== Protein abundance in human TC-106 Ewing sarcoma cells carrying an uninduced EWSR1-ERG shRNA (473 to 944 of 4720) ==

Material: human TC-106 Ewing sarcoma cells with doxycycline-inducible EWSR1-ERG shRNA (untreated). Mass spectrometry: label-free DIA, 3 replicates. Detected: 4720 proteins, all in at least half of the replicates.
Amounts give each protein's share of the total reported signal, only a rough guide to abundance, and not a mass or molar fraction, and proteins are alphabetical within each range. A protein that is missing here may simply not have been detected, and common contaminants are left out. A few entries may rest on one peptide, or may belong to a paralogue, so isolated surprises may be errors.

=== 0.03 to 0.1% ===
Gene name,Protein name
ACAT2,"Acetyl-CoA acetyltransferase, cytosolic"
ACOT7,Cytosolic acyl coenzyme A thioester hydrolase
ACOX1,Peroxisomal acyl-coenzyme A oxidase 1
ACTR3,Actin-related protein 3
ADH5,Alcohol dehydrogenase class-3
AHNAK,Neuroblast differentiation-associated protein AHNAK
AK2,"Adenylate kinase 2, mitochondrial"
ALDH18A1,Delta-1-pyrroline-5-carboxylate synthase
ANP32B,Acidic leucine-rich nuclear phosphoprotein 32 family member B
ATP5F1C,"ATP synthase F(1) complex subunit gamma, mitochondrial"
BAZ1B,Tyrosine-protein kinase BAZ1B
BOP1,Ribosome biogenesis protein BOP1
BSG,Basigin
BUB3,Mitotic checkpoint protein BUB3
C1QBP,"Complement component 1 Q subcomponent-binding protein, mitochondrial"
CAT,Catalase
CAV1,Caveolin-1
CD99,CD99 antigen
CDC5L,Cell division cycle 5-like protein
CHD4,Chromodomain-helicase-DNA-binding protein 4
CHD6,Chromodomain-helicase-DNA-binding protein 6
COPB1,Coatomer subunit beta
COPB2,Coatomer subunit beta'
DCTN3,Dynactin subunit 3
DDX39A,ATP-dependent RNA helicase DDX39A
DDX42,ATP-dependent RNA helicase DDX42
DGAT1,Diacylglycerol O-acyltransferase 1
DIAPH1,Protein diaphanous homolog 1
DNM1L,Dynamin-1-like protein
DYNC2H1,Cytoplasmic dynein 2 heavy chain 1
EIF2S1,Eukaryotic translation initiation factor 2 subunit 1
EIF3F,Eukaryotic translation initiation factor 3 subunit F
EIF3J,Eukaryotic translation initiation factor 3 subunit J
EIF3L,Eukaryotic translation initiation factor 3 subunit L
EIF4B,Eukaryotic translation initiation factor 4B
EPB41,Protein 4.1
ERP29,Endoplasmic reticulum resident protein 29
FARSB,Phenylalanine--tRNA ligase beta subunit
FBL,rRNA 2'-O-methyltransferase fibrillarin
FEN1,Flap endonuclease 1
GFM1,"Elongation factor G, mitochondrial"
GLO1,Lactoylglutathione lyase
GOT2,"Aspartate aminotransferase, mitochondrial"
GSN,Gelsolin
GSR,"Glutathione reductase, mitochondrial"
H3-3A,Histone H3.3
HADHB,"Trifunctional enzyme subunit beta, mitochondrial"
HCK,Tyrosine-protein kinase HCK
HDLBP,Vigilin
HIP1R,Huntingtin-interacting protein 1-related protein
HMGB2,High mobility group protein B2
HMGB3,High mobility group protein B3
HNRNPH3,Heterogeneous nuclear ribonucleoprotein H3
HYOU1,Hypoxia up-regulated protein 1
IGF2R,Cation-independent mannose-6-phosphate receptor
ITGB1,Integrin beta-1
KHDRBS1,"KH domain-containing, RNA-binding, signal transduction-associated protein 1"
KIF5B,Kinesin-1 heavy chain
KMT2D,Histone-lysine N-methyltransferase 2D
LMAN2,Vesicular integral-membrane protein VIP36
LMNB2,Lamin-B2
LONP1,"Lon protease homolog, mitochondrial"
MACROH2A1,Core histone macro-H2A.1
MAT2B,Methionine adenosyltransferase 2 subunit beta
MBD3,Methyl-CpG-binding domain protein 3
MKI67,Proliferation marker protein Ki-67
MMS22L,Protein MMS22-like
MSH2,DNA mismatch repair protein Msh2
NAA15,"N-alpha-acetyltransferase 15, NatA auxiliary subunit"
NCOR2,Nuclear receptor corepressor 2
NDUFS2,"NADH dehydrogenase [ubiquinone] iron-sulfur protein 2, mitochondrial"
NIN,Ninein
NOP56,Nucleolar protein 56
NPEPPS,Puromycin-sensitive aminopeptidase
NSUN2,RNA cytosine C(5)-methyltransferase NSUN2
NUP93,Nuclear pore complex protein Nup93
OGA,Protein O-GlcNAcase
OSGEP,tRNA N6-adenosine threonylcarbamoyltransferase
OTUD4,OTU domain-containing protein 4
PDHB,"Pyruvate dehydrogenase E1 component subunit beta, mitochondrial"
PFAS,Phosphoribosylformylglycinamidine synthase
PFKM,"ATP-dependent 6-phosphofructokinase, muscle type"
PFKP,"ATP-dependent 6-phosphofructokinase, platelet type"
PKP4,Plakophilin-4
PRKCB,Protein kinase C beta type
PSMA4,Proteasome subunit alpha type-4
PSMA5,Proteasome subunit alpha type-5
PSMA6,Proteasome subunit alpha type-6
PSMB1,Proteasome subunit beta type-1
PSMD12,26S proteasome non-ATPase regulatory subunit 12
PSMD13,26S proteasome non-ATPase regulatory subunit 13
PSME1,Proteasome activator complex subunit 1
PSME2,Proteasome activator complex subunit 2
RBBP4,Histone-binding protein RBBP4
RBM14,RNA-binding protein 14
RCC1,Regulator of chromosome condensation
RPL24,Large ribosomal subunit protein eL24
RPL28,Large ribosomal subunit protein eL28
RPL32,Large ribosomal subunit protein eL32
RPLP0,Large ribosomal subunit protein uL10
RPS20,Small ribosomal subunit protein uS10
RSL1D1,Ribosomal L1 domain-containing protein 1
SAE1,SUMO-activating enzyme subunit 1
SCRIB,Protein scribble homolog
SDHA,"Succinate dehydrogenase [ubiquinone] flavoprotein subunit, mitochondrial"
SEL1L,Protein sel-1 homolog 1
SKP1,S-phase kinase-associated protein 1
SLC25A4,ADP/ATP translocase 1
SMC1A,Structural maintenance of chromosomes protein 1A
SMC4,Structural maintenance of chromosomes protein 4
SNRPA1,U2 small nuclear ribonucleoprotein A'
SNX18,Sorting nexin-18
SRM,Spermidine synthase
SRRM2,Serine/arginine repetitive matrix protein 2
SRRT,Serrate RNA effector molecule homolog
SRSF7,Serine/arginine-rich splicing factor 7
SUB1,Activated RNA polymerase II transcriptional coactivator p15
SYNE2,Nesprin-2
TARDBP,TAR DNA-binding protein 43
TCOF1,Treacle protein
THRAP3,Thyroid hormone receptor-associated protein 3
TOMM40,Mitochondrial import receptor subunit TOM40 homolog
TRAPPC12,Trafficking protein particle complex subunit 12
TRIM4,E3 ubiquitin-protein ligase TRIM4
TXNL1,Thioredoxin-like protein 1
UBE2N,Ubiquitin-conjugating enzyme E2 N
UQCRC2,"Cytochrome b-c1 complex subunit 2, mitochondrial"
USP7,Ubiquitin carboxyl-terminal hydrolase 7
WARS1,"Tryptophan--tRNA ligase, cytoplasmic"
YWHAH,14-3-3 protein eta

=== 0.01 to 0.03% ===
Gene,Description
ACTR1A,Alpha-centractin
ADAR,Double-stranded RNA-specific adenosine deaminase
ADSL,Adenylosuccinate lyase
ADSS2,Adenylosuccinate synthetase isozyme 2
AIFM1,"Apoptosis-inducing factor 1, mitochondrial"
AIMP1,Aminoacyl tRNA synthase complex-interacting multifunctional protein 1
AIMP2,Aminoacyl tRNA synthase complex-interacting multifunctional protein 2
AK3,"GTP:AMP phosphotransferase AK3, mitochondrial"
AKAP9,A-kinase anchor protein 9
AKR1A1,Aldo-keto reductase family 1 member A1
ALDH1A1,Aldehyde dehydrogenase 1A1
ALDH9A1,4-trimethylaminobutyraldehyde dehydrogenase
ALDOC,Fructose-bisphosphate aldolase C
ANP32A,Acidic leucine-rich nuclear phosphoprotein 32 family member A
ANP32E,Acidic leucine-rich nuclear phosphoprotein 32 family member E
AP3B1,AP-3 complex subunit beta-1
APEH,Acylamino-acid-releasing enzyme
API5,Apoptosis inhibitor 5
APOE,Apolipoprotein E
APRT,Adenine phosphoribosyltransferase
ARCN1,Coatomer subunit delta
ARF4,ADP-ribosylation factor 4
ARHGAP17,Rho GTPase-activating protein 17
ARHGDIB,Rho GDP-dissociation inhibitor 2
ARHGEF40,Rho guanine nucleotide exchange factor 40
ARIH2,E3 ubiquitin-protein ligase ARIH2
ARPC2,Actin-related protein 2/3 complex subunit 2
ASNS,Asparagine synthetase [glutamine-hydrolyzing]
ATM,Serine-protein kinase ATM
ATP1B3,Sodium/potassium-transporting ATPase subunit beta-3
ATP5MG,"ATP synthase F(0) complex subunit g, mitochondrial"
ATP5PB,"ATP synthase peripheral stalk subunit b, mitochondrial"
ATP5PO,"ATP synthase peripheral stalk subunit OSCP, mitochondrial"
ATP6V1B2,"V-type proton ATPase subunit B, brain isoform"
ATXN10,Ataxin-10
ATXN2L,Ataxin-2-like protein
BAG6,Large proline-rich protein BAG6
BCAT1,"Branched-chain-amino-acid aminotransferase, cytosolic"
BLMH,Bleomycin hydrolase
BLOC1S6,Biogenesis of lysosome-related organelles complex 1 subunit 6
BOD1L1,Biorientation of chromosomes in cell division protein 1-like 1
BTF3L4,Transcription factor BTF3 homolog 4
BZW1,eIF5-mimic protein 2
BZW2,eIF5-mimic protein 1
CALU,Calumenin
CARS2,"Probable cysteine--tRNA ligase, mitochondrial"
CBR1,Carbonyl reductase [NADPH] 1
CBX5,Chromobox protein homolog 5
CCAR1,Cell division cycle and apoptosis regulator protein 1
CCDC47,PAT complex subunit CCDC47
CDC37,Hsp90 co-chaperone Cdc37
CDC42,Cell division control protein 42 homolog
CEP135,Centrosomal protein of 135 kDa
CEP170B,Centrosomal protein of 170 kDa protein B
CEP350,Centrosome-associated protein 350
CHORDC1,Cysteine and histidine-rich domain-containing protein 1
CIRBP,Cold-inducible RNA-binding protein
CKAP5,Cytoskeleton-associated protein 5
CLPTM1,Putative lipid scramblase CLPTM1
CNDP2,Cytosolic non-specific dipeptidase
CNN2,Calponin-2
COL14A1,Collagen alpha-1(XIV) chain
COMT,Catechol O-methyltransferase
COPG1,Coatomer subunit gamma-1
COX4I1,"Cytochrome c oxidase subunit 4 isoform 1, mitochondrial"
CPSF1,Cleavage and polyadenylation specificity factor subunit 1
CRABP1,Cellular retinoic acid-binding protein 1
CRMP1,Dihydropyrimidinase-related protein 1
CSRP1,Cysteine and glycine-rich protein 1
CTDSPL2,CTD small phosphatase-like protein 2
CTNNA1,Catenin alpha-1
CTSB,Cathepsin B
CYB5B,Cytochrome b5 type B
CYC1,"Cytochrome c1, heme protein, mitochondrial"
CYRIB,CYFIP-related Rac1 interactor B
DBR1,Lariat debranching enzyme
DCLK1,Serine/threonine-protein kinase DCLK1
DCTN1,Dynactin subunit 1
DCTN2,Dynactin subunit 2
DDX18,ATP-dependent RNA helicase DDX18
DDX23,Probable ATP-dependent RNA helicase DDX23
DDX3X,ATP-dependent RNA helicase DDX3X
DDX6,Probable ATP-dependent RNA helicase DDX6
DHCR24,Delta(24)-sterol reductase
DHX30,ATP-dependent RNA helicase DHX30
DLST,"Dihydrolipoyllysine-residue succinyltransferase component of 2-oxoglutarate dehydrogenase complex, mitochondrial"
DNAJC7,DnaJ homolog subfamily C member 7
DNMT1,DNA (cytosine-5)-methyltransferase 1
DOCK8,Dedicator of cytokinesis protein 8
DYNC1I2,Cytoplasmic dynein 1 intermediate chain 2
DYNC1LI1,Cytoplasmic dynein 1 light intermediate chain 1
ECHS1,"Enoyl-CoA hydratase, mitochondrial"
EEF2K,Eukaryotic elongation factor 2 kinase
EIF2A,Eukaryotic translation initiation factor 2A
EIF2S2,Eukaryotic translation initiation factor 2 subunit 2
EIF3H,Eukaryotic translation initiation factor 3 subunit H
EIF3M,Eukaryotic translation initiation factor 3 subunit M
EIF4G3,Eukaryotic translation initiation factor 4 gamma 3
EIF5,Eukaryotic translation initiation factor 5
EIF5B,Eukaryotic translation initiation factor 5B
EIF6,Eukaryotic translation initiation factor 6
ELAVL1,ELAV-like protein 1
ELP1,Elongator complex protein 1
EMC1,ER membrane protein complex subunit 1
ERAL1,"GTPase Era, mitochondrial"
ETFA,"Electron transfer flavoprotein subunit alpha, mitochondrial"
ETFB,Electron transfer flavoprotein subunit beta
EWSR1,RNA-binding protein EWS
EZR,Ezrin
F10,Coagulation factor X
FAF2,FAS-associated factor 2
FAM91A1,Protein FAM91A1
FANCD2,Fanconi anemia group D2 protein
FARSA,Phenylalanine--tRNA ligase alpha subunit
FAU,Ubiquitin-like FUBI-ribosomal protein eS30 fusion protein
FDFT1,Squalene synthase
FDPS,Farnesyl pyrophosphate synthase
FECH,"Ferrochelatase, mitochondrial"
FKBP3,Peptidyl-prolyl cis-trans isomerase FKBP3
FTSJ3,pre-rRNA 2'-O-ribose RNA methyltransferase FTSJ3
FUBP3,Far upstream element-binding protein 3
FXR1,RNA-binding protein FXR1
G3BP2,Ras GTPase-activating protein-binding protein 2
GDI1,Rab GDP dissociation inhibitor alpha
GEMIN5,Gem-associated protein 5
GET3,ATPase GET3
GFPT1,Glutamine--fructose-6-phosphate aminotransferase [isomerizing] 1
GKAP1,G kinase-anchoring protein 1
GLS,"Glutaminase kidney isoform, mitochondrial"
GPS1,COP9 signalosome complex subunit 1
GSPT1,Eukaryotic peptide chain release factor GTP-binding subunit ERF3A
GTF3C4,General transcription factor 3C polypeptide 4
GTPBP4,GTP-binding protein 4
H3C15,Histone H3.2
HACD3,Very-long-chain (3R)-3-hydroxyacyl-CoA dehydratase 3
HADH,"Hydroxyacyl-coenzyme A dehydrogenase, mitochondrial"
HARS1,"Histidine--tRNA ligase, cytoplasmic"
HCFC1,Host cell factor 1
HDGF,Hepatoma-derived growth factor
HNRNPH2,Heterogeneous nuclear ribonucleoprotein H2
HNRNPUL1,Heterogeneous nuclear ribonucleoprotein U-like protein 1
HNRNPUL2,Heterogeneous nuclear ribonucleoprotein U-like protein 2
HOXC10,Homeobox protein Hox-C10
HSD17B4,Peroxisomal multifunctional enzyme type 2
HSP90AA4P,Putative heat shock protein HSP 90-alpha A4
HSPA2,Heat shock-related 70 kDa protein 2
HTATSF1,17S U2 SnRNP complex component HTATSF1
IDH1,Isocitrate dehydrogenase [NADP] cytoplasmic
IDH2,"Isocitrate dehydrogenase [NADP], mitochondrial"
JPT1,Jupiter microtubule associated homolog 1
KALRN,Kalirin
KDSR,3-ketodihydrosphingosine reductase
KPNA4,Importin subunit alpha-3
LASP1,LIM and SH3 domain protein 1
LBR,Delta(14)-sterol reductase LBR
LIG1,DNA ligase 1
LRRC47,Leucine-rich repeat-containing protein 47
LUC7L2,Putative RNA-binding protein Luc7-like 2
MACF1,"Microtubule-actin cross-linking factor 1, isoforms 1/2/3/4/5"
MAGED2,Melanoma-associated antigen D2
MAN2C1,Alpha-mannosidase 2C1
MAP1A,Microtubule-associated protein 1A
MAP1B,Microtubule-associated protein 1B
MAPK1,Mitogen-activated protein kinase 1
MAPT,Microtubule-associated protein tau
MARCKS,Myristoylated alanine-rich C-kinase substrate
MARCKSL1,MARCKS-related protein
MDN1,Midasin
MOGS,Mannosyl-oligosaccharide glucosidase
MSH6,DNA mismatch repair protein Msh6
MT-CO2,Cytochrome c oxidase subunit 2
MTA2,Metastasis-associated protein MTA2
MTREX,Exosome RNA helicase MTR4
MYBBP1A,Myb-binding protein 1A
MYO1C,Unconventional myosin-Ic
NCAPD2,Condensin complex subunit 1
NCF2,Neutrophil cytosol factor 2
NCKAP1,Nck-associated protein 1
NDUFA12,NADH dehydrogenase [ubiquinone] 1 alpha subcomplex subunit 12
NDUFA9,"NADH dehydrogenase [ubiquinone] 1 alpha subcomplex subunit 9, mitochondrial"
NIT2,Omega-amidase NIT2
NLN,"Neurolysin, mitochondrial"
NME2,Nucleoside diphosphate kinase B
NOLC1,Nucleolar and coiled-body phosphoprotein 1
NOP58,Nucleolar protein 58
NPLOC4,Nuclear protein localization protein 4 homolog
NSF,Vesicle-fusing ATPase
NUDT21,Cleavage and polyadenylation specificity factor subunit 5
NUDT5,ADP-sugar pyrophosphatase
NUMA1,Nuclear mitotic apparatus protein 1
NUP133,Nuclear pore complex protein Nup133
NUP205,Nuclear pore complex protein Nup205
NUP50,Nuclear pore complex protein Nup50
NVL,Nuclear valosin-containing protein-like
OTUB1,Ubiquitin thioesterase OTUB1
PAFAH1B3,Platelet-activating factor acetylhydrolase IB subunit alpha1
PAK2,Serine/threonine-protein kinase PAK 2
PAPSS1,Bifunctional 3'-phosphoadenosine 5'-phosphosulfate synthase 1
PBK,Lymphokine-activated killer T-cell-originated protein kinase
PCM1,Pericentriolar material 1 protein
PDCD11,Protein RRP5 homolog
PDHA1,"Pyruvate dehydrogenase E1 component subunit alpha, somatic form, mitochondrial"
PES1,Pescadillo homolog
PFKL,"ATP-dependent 6-phosphofructokinase, liver type"
PGAM4,Probable phosphoglycerate mutase 4
PGM1,Phosphoglucomutase-1
PLAA,Phospholipase A-2-activating protein
PLD3,5'-3' exonuclease PLD3
PMVK,Phosphomevalonate kinase
PNP,Purine nucleoside phosphorylase
PPHLN1,Periphilin-1
PPM1G,Protein phosphatase 1G
PRDX4,Peroxiredoxin-4
PRDX5,"Peroxiredoxin-5, mitochondrial"
PRKAR1A,cAMP-dependent protein kinase type I-alpha regulatory subunit
PRPF6,Pre-mRNA-processing factor 6
PSIP1,PC4 and SFRS1-interacting protein
PSMA3,Proteasome subunit alpha type-3
PSMA7,Proteasome subunit alpha type-7
PSMB2,Proteasome subunit beta type-2
PSMB5,Proteasome subunit beta type-5
PSMD14,26S proteasome non-ATPase regulatory subunit 14
PSMD4,26S proteasome non-ATPase regulatory subunit 4
PSMD6,26S proteasome non-ATPase regulatory subunit 6
PSME3,Proteasome activator complex subunit 3
PSPC1,Paraspeckle component 1
PTK7,Inactive tyrosine-protein kinase 7
PTMS,Parathymosin
PUS7,Pseudouridylate synthase 7 homolog
PYCR3,Pyrroline-5-carboxylate reductase 3
RAB2A,Ras-related protein Rab-2A
RAB35,Ras-related protein Rab-35
RALY,RNA-binding protein Raly
RANBP2,E3 SUMO-protein ligase RanBP2
RANGAP1,Ran GTPase-activating protein 1
RBM12,RNA-binding protein 12
RBM3,RNA-binding protein 3
RBM39,RNA-binding protein 39
RBM8A,RNA-binding protein 8A
REM1,GTP-binding protein REM 1
RNGTT,mRNA-capping enzyme
RPAP3,RNA polymerase II-associated protein 3
RPL21,Large ribosomal subunit protein eL21
RPL29,Large ribosomal subunit protein eL29
RPL35,Large ribosomal subunit protein uL29
RPL35A,Large ribosomal subunit protein eL33
RPL36,Large ribosomal subunit protein eL36
RPL38,Large ribosomal subunit protein eL38
RPS12,Small ribosomal subunit protein eS12
RPS24,Small ribosomal subunit protein eS24
RRM1,Ribonucleoside-diphosphate reductase large subunit
RRM2,Ribonucleoside-diphosphate reductase subunit M2
RRP12,RRP12-like protein
RSU1,Ras suppressor protein 1
RTRAF,"RNA transcription, translation and transport factor protein"
SACS,Sacsin
SAMD9,Sterile alpha motif domain-containing protein 9
SAR1A,Small COPII coat GTPase SAR1A
SARS1,"Serine--tRNA ligase, cytoplasmic"
SART3,"Spliceosome associated factor 3, U4/U6 recycling protein"
SEC22B,Vesicle-trafficking protein SEC22b
SEC31A,Protein transport protein Sec31A
SEPTIN2,Septin-2
SEPTIN7,Septin-7
SEPTIN9,Septin-9
SETD2,Histone-lysine N-methyltransferase SETD2
SF1,Splicing factor 1
SF3A3,Splicing factor 3A subunit 3
SLC20A2,Sodium-dependent phosphate transporter 2
SLC25A5,ADP/ATP translocase 2
SLC7A5,Large neutral amino acids transporter small subunit 1
SMC2,Structural maintenance of chromosomes protein 2
SNRNP40,U5 small nuclear ribonucleoprotein 40 kDa protein
SNRNP70,U1 small nuclear ribonucleoprotein 70 kDa
SNRPA,U1 small nuclear ribonucleoprotein A
SNRPD1,Small nuclear ribonucleoprotein Sm D1
SNRPE,Small nuclear ribonucleoprotein E
SNX5,Sorting nexin-5
SORBS2,Sorbin and SH3 domain-containing protein 2
SPART,Spartin
SRP14,Signal recognition particle 14 kDa protein
SRP72,Signal recognition particle subunit SRP72
SRSF3,Serine/arginine-rich splicing factor 3
SRSF6,Serine/arginine-rich splicing factor 6
SSR1,Translocon-associated protein subunit alpha
STAT1,Signal transducer and activator of transcription 1-alpha/beta
STAT3,Signal transducer and activator of transcription 3
STAU1,Double-stranded RNA-binding protein Staufen homolog 1
STMN1,Stathmin
STOML2,"Stomatin-like protein 2, mitochondrial"
SUPT5H,Transcription elongation factor SPT5
SURF4,Surfeit locus protein 4
SYNE1,Nesprin-1
TAGLN2,Transgelin-2
TBCD,Tubulin-specific chaperone D
TFG,Protein TFG
TMED10,Transmembrane emp24 domain-containing protein 10
TMPO,"Lamina-associated polypeptide 2, isoform alpha"
TMX1,Thioredoxin-related transmembrane protein 1
TOMM22,Mitochondrial import receptor subunit TOM22 homolog
TOP1,DNA topoisomerase 1
TOP2A,DNA topoisomerase 2-alpha
TPM4,Tropomyosin alpha-4 chain
TPT1,Translationally-controlled tumor protein
TRA2B,Transformer-2 protein homolog beta
TRIP12,E3 ubiquitin-protein ligase TRIP12
TSFM,"Elongation factor Ts, mitochondrial"
TSN,Translin
TTLL12,Tubulin--tyrosine ligase-like protein 12
TUBAL3,Tubulin alpha chain-like 3
TWF1,Twinfilin-1
TXN,Thioredoxin
TXNRD1,"Thioredoxin reductase 1, cytoplasmic"
TYMS,Thymidylate synthase
U2SURP,U2 snRNP-associated SURP motif-containing protein
UBE2I,SUMO-conjugating enzyme UBC9
UBE2K,Ubiquitin-conjugating enzyme E2 K
UBN1,Ubinuclein-1
UBTF,Nucleolar transcription factor 1
UCHL5,Ubiquitin carboxyl-terminal hydrolase isozyme L5
UHRF1,E3 ubiquitin-protein ligase UHRF1
UMPS,Uridine 5'-monophosphate synthase
UNC45A,Protein unc-45 homolog A
UPF1,Regulator of nonsense transcripts 1
URB1,Nucleolar pre-ribosomal-associated protein 1
USO1,General vesicular transport factor p115
USP14,Ubiquitin carboxyl-terminal hydrolase 14
USP24,Ubiquitin carboxyl-terminal hydrolase 24
UTS2,Urotensin-2
VCL,Vinculin
VILL,Villin-like protein
VPS35,Vacuolar protein sorting-associated protein 35
WDR1,WD repeat-containing protein 1
WDR3,WD repeat-containing protein 3
WDR77,Methylosome protein WDR77
XPO5,Exportin-5
XPO7,Exportin-7
XPOT,Exportin-T
XRN2,5'-3' exoribonuclease 2
YME1L1,ATP-dependent zinc metalloprotease YME1L1
ZC3H15,Zinc finger CCCH domain-containing protein 15
ZMYND8,MYND-type zinc finger-containing chromatin reader ZMYND8